== Capsid scaffolding protein (UL26), Human herpesvirus 1 ==

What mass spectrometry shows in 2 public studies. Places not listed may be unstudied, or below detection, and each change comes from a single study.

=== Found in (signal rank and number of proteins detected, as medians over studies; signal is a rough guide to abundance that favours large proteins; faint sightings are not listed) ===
  monocyte-derived mature dendritic cells (Homo sapiens with Human alphaherpesvirus 1): rank 610 of 3900 (1 study)
  mature monocyte-derived dendritic cells (Homo sapiens with human herpesvirus 1): rank 750 of 3800 (1 study)
  monocyte-derived mature dendritic cells (Homo sapiens with Human alphaherpesvirus 2): rank 990 of 3900 (1 study)
  mature monocyte-derived dendritic cells (Homo sapiens with human herpesvirus 2): rank 1100 of 3800 (1 study)
  iPSC-derived neurons (Homo sapiens with Human alphaherpesvirus 1): rank 3400 of 8400 (1 study)

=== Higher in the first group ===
  HSV-1 (MOI 0.1, 5 days) vs mock infection — human iPSC-derived (KOLF2.1J) neurons differentiated for 21 days — 23-fold (n=3)
  HSV-1 (MOI 1, 5 days) vs mock infection — human iPSC-derived (KOLF2.1J) neurons differentiated for 21 days — 23-fold (n=3)
  HSV-1 (MOI 5, 5 days) vs mock infection — human iPSC-derived (KOLF2.1J) neurons differentiated for 21 days — 25-fold (n=3)
  HSV-1 infection (8 h) vs mock infection — monocyte-derived mature dendritic cells generated in culture from human blood — quantified only in HSV-1 8 h (n=3)